Snrpg (Small nuclear ribonucleoprotein G), Rattus norvegicus

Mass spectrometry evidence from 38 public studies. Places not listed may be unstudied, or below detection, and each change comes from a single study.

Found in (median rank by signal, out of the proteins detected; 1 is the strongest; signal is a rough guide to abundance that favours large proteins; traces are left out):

atrial cardiomyocytes — #520 of 4400 (1 study)
bone marrow mesenchymal stromal cells — #770 of 7300 (1 study)
testis — #670 of 4400 (2 studies, 590 to 750)
thymus — #640 of 3800 (1 study)
INS-1 cells — #1000 of 5000 (1 study)
lung — #1300 of 7600 (2 studies, 1000 to 1500)
submandibular gland — #1100 of 4700 (1 study)
kidney — #1400 of 6500 (2 studies, 1300 to 1600)
heart — #1300 of 4400 (3 studies, 1200 to 3900)
ovary — #1000 of 2400 (1 study)
RCS cells — #1300 of 3400 (1 study)
astrocytes — #1500 of 3700 (1 study)
right atrium — #1900 of 5700 (1 study)
liver — #1600 of 3900 (4 studies, 670 to 2100)
skeletal muscle — #1500 of 3400 (1 study)
Sertoli cells — #1800 of 4400 (1 study)
cerebral cortex — #1700 of 3900 (1 study)
brain — #1600 of 3300 (3 studies, 1200 to 1700)
spermatids — #1800 of 4200 (1 study)
primary hepatocytes — #1300 of 2200 (1 study)
left atrium — #2200 of 5600 (1 study)
left ventricle — #2200 of 5400 (1 study)
spermatocytes — #2000 of 4300 (1 study)
hippocampus — #2400 of 5600 (5 studies, 1400 to 3800)
cardiomyocytes — #2300 of 4700 (2 studies, 810 to 3800)
neocortex — #2000 of 3300 (1 study)
cortical neurons — #2000 of 3300 (2 studies, 1200 to 2800)
right ventricle — #2600 of 5300 (1 study)
neurointermediate lobe of pituitary — #3000 of 7000 (1 study)
cultured neuronal cells — #3100 of 6300 (1 study)
heart primordium — #3400 of 7200 (1 study)
PC12 cells — #2400 of 3600 (1 study)
primitive heart tube — #4700 of 7100 (1 study)

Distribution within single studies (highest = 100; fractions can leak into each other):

testis 100, kidney 41, lung 40, skeletal muscle 38

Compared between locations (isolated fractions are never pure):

testis vs kidney — Rattus norvegicus — 2.5× higher (n=4)